**UL87 – Uncharacterized protein UL87, Human cytomegalovirus [Q6SW55]**

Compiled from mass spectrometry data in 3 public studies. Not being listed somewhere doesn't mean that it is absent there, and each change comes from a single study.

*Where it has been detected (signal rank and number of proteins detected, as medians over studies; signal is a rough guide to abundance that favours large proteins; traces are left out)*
• HFFF2 cells (Homo sapiens with Human betaherpesvirus 5)	rank 2600 of 6800 (1 study)
• HFFF-TERT fibroblasts (Homo sapiens with Human betaherpesvirus 5)	rank 3400 of 7800 (1 study)
• fibroblasts (Homo sapiens with human cytomegalovirus)	rank 4400 of 6600 (1 study)